## Rmdn1 – Regulator of microtubule dynamics protein 1, Mus musculus

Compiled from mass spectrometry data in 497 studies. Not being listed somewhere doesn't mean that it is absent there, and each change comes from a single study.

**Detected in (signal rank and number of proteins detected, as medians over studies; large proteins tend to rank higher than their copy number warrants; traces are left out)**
- adipose tissue	rank 210 of 6500 (1 study)
- brown adipose tissue	rank 340 of 4300 (11 studies, middle half 270 to 450)
- cardiomyocytes	rank 280 of 1600 (4 studies, 160 to 880)
- skeletal muscle fibers	rank 310 of 1800 (1 study)
- heart infarct border zone	rank 460 of 2900 (1 study)
- heart	rank 520 of 3500 (34 studies, middle half 430 to 730)
- left ventricle	rank 640 of 4700 (6 studies, 320 to 890)
- muscle-tendon junction	rank 550 of 3400 (1 study)
- right ventricle	rank 680 of 4800 (4 studies, 490 to 800)
- spinal cord stem cell cultures	rank 710 of 4900 (1 study)
- astrocytes	rank 860 of 6800 (2 studies, 820 to 900)
- left atrium	rank 760 of 5300 (2 studies, 690 to 820)
- mini-oocytes	rank 880 of 6000 (1 study)
- right atrium	rank 850 of 5500 (2 studies, 760 to 950)
- soleus muscle	rank 760 of 4200 (7 studies, 540 to 1000)
- kidney tubules	rank 930 of 6100 (2 studies, 890 to 970)
- muscle	rank 800 of 3500 (2 studies, 600 to 990)
- skeletal muscle	rank 820 of 3500 (14 studies, middle half 670 to 960)
- intestinal epithelial cells	rank 1200 of 7300 (1 study)
- heart left ventricle	rank 750 of 2900 (7 studies, 310 to 820)
- diaphragm	rank 1100 of 6100 (1 study)
- hepatocytes	rank 1100 of 5300 (4 studies, 660 to 2100)
- extensor digitorum longus muscle	rank 890 of 3400 (2 studies, 720 to 1100)
- pancreatic islets	rank 1200 of 5900 (5 studies, 1100 to 3200)
- liver	rank 1100 of 4800 (87 studies, middle half 860 to 1300)
- orthotopic ovarian tumor	rank 500 of 930 (1 study)
- tendon	rank 1000 of 3600 (1 study)
- C2C12 myotubes	rank 1000 of 3600 (3 studies, 740 to 1500)
- primary hepatocytes	rank 1200 of 4900 (2 studies, 800 to 1600)
- stomach	rank 1500 of 7700 (3 studies, 980 to 2900)
- tibialis anterior muscle	rank 870 of 2500 (2 studies, 600 to 1100)
- sperm	rank 1100 of 4200 (3 studies, 960 to 1200)
- gastric epithelial cells	rank 1200 of 4400 (1 study)
- gastrocnemius muscle	rank 1000 of 3400 (5 studies, 570 to 1500)
- morula	rank 1000 of 3300 (3 studies, 690 to 2200)
- brain endothelial cells	rank 1300 of 4900 (4 studies, 1100 to 1900)
- rectus femoris muscle	rank 940 of 2700 (1 study)
- epididymal white adipose tissue	rank 1400 of 5500 (4 studies, 1300 to 2200)
- MII oocytes	rank 1300 of 5200 (3 studies, 1300 to 2200)
- gonadal white adipocytes	rank 1700 of 7600 (1 study)
- kidney	rank 1400 of 5100 (26 studies, middle half 1000 to 1700)
- splenic red pulp macrophages	rank 1600 of 6400 (1 study)
- gonadal adipose tissue	rank 1600 of 6400 (1 study)
- aortic root	rank 1000 of 2400 (1 study)
- subcutaneous white adipose tissue	rank 1600 of 6100 (3 studies, 1500 to 1700)
- quadriceps muscle	rank 1200 of 3100 (3 studies, 1100 to 2100)
- forebrain	rank 1900 of 7600 (1 study)
- full-grown oocytes	rank 1400 of 3800 (2 studies, 1000 to 1700)
- late 2-cell embryo	rank 1600 of 5200 (2 studies, 960 to 2300)
- peritoneal mast cells	rank 1600 of 4700 (1 study)
- subcutaneous adipose tissue	rank 1800 of 6200 (2 studies, 1700 to 2000)
- germinal vesicle oocytes	rank 1400 of 3800 (2 studies, 960 to 1900)
- kidney glomerulus	rank 2200 of 8800 (1 study)
- thalamus	rank 2300 of 8800 (1 study)
- metaphase II oocytes	rank 990 of 1600 (1 study)
- triceps brachii muscle	rank 1100 of 2000 (1 study)
- visceral adipose tissue	rank 1900 of 6300 (2 studies, 1800 to 2100)
- 2-cell embryo	rank 1100 of 1800 (2 studies, 820 to 1300)
- pancreatic cancer cells	rank 2100 of 7100 (1 study)
- kidney cortex	rank 1000 of 1700 (1 study)
- late 1-cell embryo	rank 1800 of 5200 (2 studies, 1100 to 2500)
- dorsal root ganglion	rank 2200 of 7900 (3 studies, 2200 to 3700)
- nucleus accumbens	rank 1800 of 5400 (1 study)
- MIN6 cells	rank 2300 of 8300 (1 study)
- oocytes and preimplantation embryos	rank 1300 of 2600 (1 study)
- microglia	rank 2000 of 6000 (9 studies, middle half 1500 to 2700)
- peritoneal macrophages	rank 2100 of 6800 (1 study)
- type II pneumocytes	rank 1100 of 1600 (1 study)
- circle of Willis	rank 1700 of 4000 (1 study)
- submandibular gland	rank 1700 of 3900 (1 study)
- thymus	rank 2400 of 7800 (3 studies, 1700 to 3700)
- colon epithelium (Mus musculus with Citrobacter rodentium)	rank 2100 of 6300 (1 study)
- cortical cultures	rank 1800 of 4200 (1 study)
- oocytes	rank 1600 of 3600 (4 studies, 1300 to 2900)
- BV-2 cells	rank 2500 of 8100 (1 study)
- jejunum	rank 2400 of 7600 (2 studies, 1900 to 2900)
- lung	rank 2200 of 6300 (14 studies, middle half 1800 to 3100)
- primary neurons	rank 2700 of 9200 (1 study)
- colon	rank 2100 of 5500 (6 studies, 500 to 3600)
- cultured hippocampal neurons	rank 1900 of 4400 (1 study)
- pancreas	rank 2500 of 7400 (2 studies, 2000 to 2900)
- cortical cultures (Mus musculus with Human alphaherpesvirus 1)	rank 1800 of 4100 (1 study)
- alveolar type 2 cells	rank 1800 of 3700 (1 study)
- 4-cell embryo	rank 1300 of 2000 (3 studies, 790 to 2200)
- reprogrammed hepatocytes	rank 1800 of 3800 (1 study)
- 1-cell embryo	rank 1300 of 2000 (2 studies, 960 to 1700)
- colon epithelial cells	rank 2300 of 5800 (4 studies, 1200 to 4000)
- glomeruli	rank 3000 of 9700 (1 study)
- 8-cell embryo	rank 1500 of 2400 (3 studies, 850 to 2000)
- hippocampal neurons	rank 2600 of 7300 (2 studies, 2400 to 2800)
- cardiac outflow tract	rank 2400 of 6200 (1 study)
- aorta	rank 2000 of 4200 (2 studies, 1700 to 2400)
- hypothalamus	rank 2700 of 7100 (2 studies, 2600 to 2800)
- sciatic nerve	rank 2700 of 6700 (4 studies, 2300 to 3000)
- large intestine	rank 2800 of 7300 (1 study)
- mesangial cells	rank 2000 of 3500 (1 study)
- brain	rank 2600 of 6000 (27 studies, middle half 2300 to 3400)
- primary myoblasts	rank 2600 of 6000 (1 study)
- glomerulus	rank 2400 of 5100 (4 studies, 770 to 3600)
- cerebral cortex	rank 2800 of 6800 (5 studies, 2400 to 4100)
- intestine	rank 3000 of 7600 (3 studies, 1400 to 3800)
- olfactory bulb	rank 1800 of 2800 (1 study)
- Y1 cells	rank 2000 of 3400 (1 study)
- mixed forebrain culture	rank 2000 of 3300 (1 study)
- alveolar macrophages	rank 2200 of 4000 (1 study)
- activated splenocytes	rank 2500 of 5000 (1 study)
- dentate gyrus	rank 2400 of 4700 (1 study)
- neuroblastoma tumor	rank 3200 of 8200 (2 studies, 2500 to 4000)
- liver-recruited macrophages	rank 2400 of 4600 (1 study)
- sublingual gland	rank 2200 of 3900 (1 study)
- cultured microglia	rank 3000 of 7000 (1 study)
- Hoxb8-derived macrophages	rank 2600 of 5100 (2 studies, 2100 to 3100)
- ovary	rank 3200 of 7900 (1 study)
- back skin	rank 2200 of 3600 (1 study)
- neural retina	rank 2900 of 6200 (2 studies, 2300 to 3500)
- mIMCD-3 cells	rank 2500 of 4700 (1 study)
- peritoneal exudate cells	rank 2500 of 4700 (1 study)
- macrophages	rank 2700 of 5500 (2 studies, 2500 to 3000)
- hippocampus	rank 2700 of 5400 (18 studies, middle half 2400 to 3100)
- paw skin	rank 3100 of 6900 (2 studies, 2800 to 3500)
- spinal cord macrophages	rank 3400 of 8400 (1 study)
- cortex	rank 3100 of 6700 (1 study)
- spinal cord	rank 2800 of 5400 (2 studies, 1900 to 3600)
- lung neutrophils	rank 2500 of 4200 (1 study)
- spleen	rank 3400 of 7800 (8 studies, middle half 2600 to 3800)
- cecum	rank 2500 of 4200 (1 study)
- blastocyst	rank 2600 of 4400 (3 studies, 2300 to 3000)
- small intestine epithelium	rank 2500 of 4200 (2 studies, 2200 to 2900)
- striatum	rank 3200 of 6700 (4 studies, 2100 to 4200)
- osteoclasts	rank 2300 of 3500 (1 study)
- MH22a cells	rank 3200 of 6300 (1 study)
- bone marrow-derived macrophages	rank 3200 of 6300 (5 studies, 2900 to 3600)
- thoracic aorta	rank 3600 of 7900 (1 study)
- calvarial osteoblasts	rank 2800 of 4800 (1 study)
- B16 cells	rank 3000 of 5600 (1 study)
- Th2 cells	rank 3400 of 7200 (1 study)
- small intestine	rank 3100 of 6000 (2 studies, 2800 to 3500)
- cortical neurons	rank 3300 of 6500 (4 studies, 1600 to 3700)
- retina	rank 3100 of 5900 (6 studies, 2200 to 3900)
- neocortex	rank 3000 of 5100 (1 study)
- testis	rank 3500 of 7200 (5 studies, 440 to 4000)
- Th17 cells	rank 3200 of 6000 (1 study)
- fibroblasts	rank 3700 of 7900 (1 study)
- B cells	rank 3300 of 6000 (3 studies, 2200 to 3800)
- cortical GFP-negative cells	rank 2900 of 4700 (1 study)
- anterior presomitic mesoderm	rank 3700 of 7500 (1 study)
- cerebellum	rank 3300 of 6000 (5 studies, 1900 to 3800)
- proximal colon	rank 3400 of 5900 (1 study)
- C2C12 cells	rank 3400 of 6100 (2 studies, 3200 to 3500)
- somites	rank 3800 of 7500 (1 study)
- Hepa 1-6 cells	rank 3900 of 7800 (1 study)
- IMG microglial cells	rank 3900 of 7700 (2 studies, 3700 to 4200)
- γδT17 cells	rank 3500 of 6100 (1 study)
- midbrain	rank 3200 of 5100 (1 study)
- liver sinusoidal endothelial cells	rank 3600 of 6500 (1 study)
- lung fibroblasts	rank 3800 of 7100 (1 study)
- bone marrow neutrophils	rank 2900 of 4200 (1 study)
- T cells	rank 3500 of 6100 (3 studies, 2200 to 3800)
- embryonic fibroblasts	rank 3700 of 6800 (8 studies, middle half 3600 to 4000)
- MEF cells	rank 3200 of 5100 (1 study)
- preosteoclasts	rank 3400 of 5600 (1 study)
- forebrain excitatory neurons	rank 3100 of 4700 (1 study)
- distal colon	rank 3600 of 6000 (1 study)
- skin fibroblasts	rank 3400 of 5400 (1 study)
- podocytes	rank 3400 of 5500 (2 studies, 2200 to 4600)
- bone marrow	rank 4000 of 7600 (2 studies)
- CD4+ T cells	rank 3900 of 7100 (6 studies, 3200 to 5100)
- hepatoma cells	rank 4300 of 8600 (1 study)
- NIH-3T3 cells	rank 3500 of 5500 (2 studies, 2500 to 4400)
- iKras PDAC cells	rank 3400 of 5100 (1 study)
- spleen B cells	rank 3600 of 5900 (2 studies, 3600 to 3700)
- neural stem cells	rank 3800 of 6500 (2 studies, 2600 to 5000)
- round spermatids	rank 3800 of 6100 (2 studies, 3000 to 4500)
- spinal cord neural stem cells	rank 3600 of 5400 (1 study)
- lung tumor	rank 3600 of 5500 (1 study)
- posterior presomitic mesoderm	rank 4200 of 7400 (1 study)
- CD8+ T cells	rank 4200 of 7100 (7 studies, 3100 to 4400)
- neural progenitor cells	rank 4000 of 6300 (1 study)
- LLC cells	rank 3700 of 5500 (1 study)
- prefrontal cortex	rank 4000 of 6200 (3 studies, 3000 to 4100)
- tenocytes	rank 4000 of 6200 (1 study)
- spermatocytes	rank 4300 of 7000 (1 study)
- cytotoxic T cells	rank 4300 of 6600 (3 studies, 4100 to 4600)
- ileum	rank 4200 of 6100 (1 study)
- Neuro-2a cells	rank 4500 of 7200 (2 studies, 4200 to 4900)
- blood myeloid cells	rank 4200 of 6000 (1 study)
- N9 microglia	rank 4300 of 6300 (1 study)
- spermatogonia	rank 4700 of 7300 (1 study)
- embryo head	rank 4800 of 7400 (1 study)
- blood progenitor cells	rank 5100 of 8300 (1 study)
- B16-F10 cells	rank 4900 of 7400 (1 study)
- activated B cells	rank 5100 of 7800 (2 studies, 4900 to 5400)

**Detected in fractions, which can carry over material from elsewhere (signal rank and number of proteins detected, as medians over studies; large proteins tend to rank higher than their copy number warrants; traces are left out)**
- heart, decellularized extracellular matrix	rank 210 of 2600 (1 study)
- brown adipose tissue, mitochondria	rank 260 of 1200 (4 studies, 180 to 600)
- heart, mitochondria	rank 310 of 1300 (8 studies, middle half 260 to 320)
- liver, extracellular vesicles	rank 340 of 1400 (1 study)
- heart left ventricle, soluble fraction	rank 570 of 3800 (1 study)
- gastrocnemius muscle, soluble fraction	rank 620 of 4300 (1 study)
- liver, mitochondria	rank 530 of 2200 (5 studies, 400 to 780)
- kidney, mitochondria	rank 460 of 1600 (1 study)
- heart, membranes	rank 740 of 3800 (2 studies, 540 to 930)
- brown adipocytes, mitochondria	rank 690 of 3200 (1 study)
- primary hepatocytes, insoluble fraction	rank 580 of 2200 (1 study)
- primary hepatocytes, culture medium	rank 680 of 2900 (1 study)
- kidney, extracted fraction	rank 620 of 2300 (1 study)
- liver, cytoplasm	rank 1100 of 6600 (1 study)
- hippocampus, synaptosomes	rank 690 of 2400 (1 study)
- liver, membranes	rank 890 of 3500 (1 study)
- gonadal white adipocytes, culture medium	rank 1300 of 6900 (1 study)
- brain microvessels, microvascular fragments	rank 2300 of 9100 (1 study)
- bone marrow, membranes	rank 2300 of 8500 (1 study)
- striatum, synaptosomes	rank 2200 of 7800 (1 study)
- cerebral cortex, synaptoneurosomes	rank 2400 of 8600 (1 study)

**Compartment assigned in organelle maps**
- mitochondrion (UniProt gives cytoplasm and cytoskeleton)	cortical neurons, liver

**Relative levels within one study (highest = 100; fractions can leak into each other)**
- liver mitochondria 100, brown adipose tissue mitochondria 83, heart mitochondria 29, kidney mitochondria 25
- mesangial cells 100, podocytes 91, glomerular endothelial cells 37
- liver 100, kidney 99, brain 32
- kidney 100, lung 26, spleen 4, thymus 4
- liver 100, kidney 75, brain 24
- heart 100, liver 52, kidney 35, skeletal muscle 33, down to spleen 6

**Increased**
- mouse Ba/F3 pro-B cells expressing JAK2 V617F; Ybx1 shRNA knockdown vs non-targeting shRNA: 1.5-fold (n=4)
- brain of C57BL/6J mice; 4 weeks vs 1 week of age: 1.6-fold (n=9)
- crude mitochondrial fraction from brown adipose tissue of adult mice; cold (6 °C) for 24 h vs thermoneutrality (30 °C): 1.9-fold (n=3)
- crude mitochondrial fraction from brown adipose tissue of adult mice; cold (6 °C) for 3 days vs thermoneutrality (30 °C): 1.8-fold (n=3)
- brown adipose tissue of mice; 12 weeks high-fat diet vs chow diet, in wild type: 2.2-fold (n=4)
- mouse CD8 T cells activated and expanded in culture for 8 days; SGC-0946 vs DMSO: 1.5-fold (n=4)
- EpCAM+ colonic epithelial cells sorted from distal colon of C57BL/6 mice; C. rodentium-attached vs non-attached cells, wild-type infection at 6 dpi: 1.8-fold (n=3)
- mouse E14 embryonic stem cells; mTOR inhibitor (48 h) vs untreated: 2.8-fold (n=3)
- mouse EPP2 pancreatic cancer cells with doxycycline-induced Cas9; 50 nM rapamycin (40 h) vs DMSO in Ctu1 knockout cells: 1.6-fold (n=5)
- gastrocnemius muscle of adult male mice; COX10 knockout vs wild type: 1.8-fold (n=3)
- ultrapure mitochondria isolated from hearts of 17-week-old mice; Ssbp1 knockout vs control: 1.9-fold (n=5)
- Percoll-purified mitochondria from hearts of mice; Mterf4 knockout vs control: 1.8-fold (n=4)
- neutrophils differentiated from mouse Hoxb8 cells for 4 days vs mouse Hoxb8 cell-derived progenitors, before differentiation; day 4 neutrophils vs day 0 progenitors, control cells: 1.9-fold (n=3)
- mini-gut organoids grown from mouse Lgr5+ intestinal stem cells in Matrigel; differentiated enterocyte-like state (Wnt inhibition with IWP-2) vs crypt-like state (Wnt stimulation with CHIR99021): 3-fold (n=3)
- mini-gut organoids grown in Matrigel from mouse Lgr5+ intestinal stem cells; differentiated (Wnt inhibition, IWP-2) vs crypt-like (Wnt stimulation, CHIR99021): 3-fold (n=3)
- kidney of C57BL/6J mice; 4 weeks vs 1 week of age: 2.6-fold (n=10)
- ultrapure mitochondria isolated from liver of adult male C57BL/6N mice on a chow diet; IMT vs vehicle, both on a chow diet: 1.7-fold (n=3)
- cultured primary mouse mast cells; IgE, IL-4 and IL-33 vs untreated: 1.5-fold (n=4)
- conditioned medium from ex vivo cultured perigonadal adipose tissue of adult male C57BL/6J mice; overfeeding-induced obesity vs ad libitum obesity: 2-fold (n=5)
- primary hepatocytes isolated from liver of adult male C57BL/6NTac mice and 2D-cultured vs liver of adult male C57BL/6NTac mice; 24 h 2D culture of primary hepatocytes vs whole liver: 4.7-fold (n=8)
- primary myoblasts isolated from mouse gastrocnemius muscle and expanded in culture; ERK inhibitor (24 h) vs DMSO: 1.9-fold (n=3)
- YFP-high sorted Purkinje neurons of mice; Mfn2 knockout vs control, at 8 weeks: 1.8-fold (n=3)
- sorted male germ cells from mouse testis; zygotene vs leptotene spermatocytes: 2.2-fold (n=3)
- synaptic membrane fraction from striatum of mice; glutamatergic neuron-specific Fbxo7 knockout vs wild type: 1.6-fold (n=3)
- subcutaneous white adipose tissue of male C57BL/6J mice; cold (5 °C) vs thermoneutral (30 °C), 3 weeks: 4.4-fold (n=5)
- testes of adult mice; Mov10l1 conditional knockout vs littermate control: 2.1-fold (n=5)
- white adipose tissue of mice; 5% protein vs 20% protein diet, both high-carbohydrate, wild type: 2.8-fold (n=4)

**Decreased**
- primary B cells from mouse lymph nodes, activated in culture; LPS + IL-4 stimulation vs naive: 3.9-fold (n=3)
- CD19+ B cells sorted from lymph nodes of adult C57BL/6 mice; LPS and IL-4 (24 h) vs naive: 1.8-fold (n=3)
- B cells purified from lymph nodes of adult C57BL/6 mice; anti-CD40 + IL-4 (40 h) vs naive: 2.2-fold (n=3)
- B cells purified from lymph nodes of adult C57BL/6 mice; anti-IgM (40 h) vs naive: 2.2-fold (n=3)
- B cells purified from lymph nodes of adult C57BL/6 mice; anti-IgM + anti-CD40 (40 h) vs naive: 2.2-fold (n=3)
- B cells purified from lymph nodes of adult C57BL/6 mice; anti-IgM + anti-CD40 + IL-4 (40 h) vs naive: 2.2-fold (n=3)
- B cells purified from lymph nodes of adult C57BL/6 mice; anti-IgM + IL-4 (40 h) vs naive: 2.2-fold (n=3)
- CD8+ T cells from wild-type mice; CD3/CD28 stimulation for 48 h vs not stimulated, Foxk1 knockout: 2.1-fold (n=4)
- in vitro activated cytotoxic T lymphocytes from mouse, maintained in IL-2; Usp30 knockout vs wild type, IL-2 maintained: 5.6-fold (n=4)
- in vitro activated cytotoxic T lymphocytes from mouse, maintained in IL-2; Usp30 knockout vs wild type, both restimulated with anti-CD3 for 4.5 h: 5.1-fold (n=4)
- in vitro activated cytotoxic T lymphocytes from mouse, maintained in IL-2; Usp30 knockout vs wild type, both restimulated with anti-CD3 for 4.5 h plus cycloheximide: 4.7-fold (n=4)
- epididymal visceral white adipose tissue of mice; 8 weeks high-fat diet vs 8 weeks regular chow: 2.2-fold (n=5)
- epididymal visceral white adipose tissue of mice; 4 weeks high-fat diet then 4 weeks chow vs 8 weeks regular chow: 2.3-fold (n=5)
- hearts of 26-day-old Bud23 fl/fl mice; Bud23 knockout (Mck-Cre) vs Cre-negative littermate control: 1.7-fold (n=3)
- heart tissue of mice; heterozygous Chchd10 mutant knock-in vs wild type: 1.5-fold (n=4)
- NP-40 soluble fraction of left ventricles of 14-17 week old mice; Rbm20 P635L knock-in vs wild type: 1.3-fold (n=6)
- NP-40 soluble fraction of left ventricles of 14-17 week old mice; Rbm20 R636Q knock-in vs wild type: 1.4-fold (n=6)
- immortalized bone-marrow-derived macrophages from mice; Pam3CSK4 priming then transfected Kdo2-lipid A vs untreated: quantified only in Untreated (n=3)
- immortalized bone-marrow-derived macrophages from mice; Pam3CSK4 priming then transfected lipid IVa vs untreated: quantified only in Untreated (n=3)
- intestinal epithelial cells isolated from the colon of mice; wild-type Citrobacter rodentium infection vs uninfected: 1.7-fold (n=2)
- kidney of adult mice; unilateral ureteral obstruction vs sham operation: 9.7-fold (n=5)
- livers of adult female mice after 24 h fasting; hepatocyte Tsc1 knockout with RagA GTP vs wild type: 1.4-fold (n=4)
- mouse MBEC4 brain microvascular endothelial cells; low arginine vs normal arginine medium, both with DMSO: 1.6-fold (n=3)
- right ventricle of mice; Pkp2 conditional knockout vs control: 1.6-fold (n=5)

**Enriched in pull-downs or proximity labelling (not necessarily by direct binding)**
- streptavidin pull-downs of biotinylated proteins from mouse cortical neurons; PSD95 turboID vs cytosolic turboID: 2.2-fold (n=2)

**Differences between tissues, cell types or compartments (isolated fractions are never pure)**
- Mus musculus; brain capillary fraction vs whole brain lysate: 1.7-fold higher (n=4)
- Mus musculus; isolated brain endothelial cells vs full brain tissue: 2-fold higher (n=4)
- Mus musculus mitochondria; heart vs brown adipose tissue: 2.8-fold lower (n=5)
- Mus musculus mitochondria; heart vs skeletal muscle mitochondria, fed: 3.8-fold higher (n=5)
- Mus musculus mitochondria; kidney vs liver: 3.9-fold lower (n=5)
- Mus musculus; kidney vs brain: 3.1-fold higher (n=2)
- heart tissue of mice; left atrium vs left ventricle: 1.6-fold lower (n=3)
- Mus musculus mitochondria; liver vs heart: 3.5-fold higher (n=5)
- Mus musculus; liver vs brain: 3.2-fold higher (n=2)
- Mus musculus; liver vs brain: 4.1-fold higher (n=2)
- Mus musculus; lung vs kidney: 4.6-fold lower (n=3)
- Mus musculus nuclear extract; lung vs liver, ZT7: 2.4-fold lower (n=3)
- Mus musculus nuclear extract; lung vs liver, ZT10: 5.8-fold lower (n=3)
- Mus musculus; mesangial cells vs endothelial cells: 2.4-fold higher (n=5)
- Mus musculus; sorted mast cells vs total peritoneal exudate cells: 1.8-fold higher (n=6)
- Mus musculus; podocytes vs endothelial cells: 2.2-fold higher (n=5)
- heart tissue of mice; right atrium vs right ventricle: 1.9-fold lower (n=3)
- soleus muscle of mice, dissected into parts; tendon vs central muscle: 3-fold lower (n=4)